At3g04950 SEC-C motif protein, Arabidopsis thaliana [AT3G04950]

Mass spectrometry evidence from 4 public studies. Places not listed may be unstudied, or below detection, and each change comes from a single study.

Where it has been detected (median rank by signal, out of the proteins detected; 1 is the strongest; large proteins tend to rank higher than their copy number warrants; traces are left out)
• whole plant	#3700 of 10000 (1 study)
• seedling	#3000 of 5800 (1 study)

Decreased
• phosphate vs phosphate-starved, in Arabidopsis thaliana suspension cell cultures: 1.8× (n=4)
• phosphate vs phosphite, in Arabidopsis thaliana suspension cell cultures: 1.8× (n=4)

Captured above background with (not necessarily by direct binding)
• TurboID-ROP6 pull-down vs TurboID-YFP alone, both mock-treated, in streptavidin pull-downs from 7-day-old Arabidopsis thaliana seedlings expressing TurboID-Venus-ROP6 vs streptavidin pull-downs from 7-day-old Arabidopsis thaliana seedlings expressing TurboID-YFP: quantified only in ROP6 mock (n=3)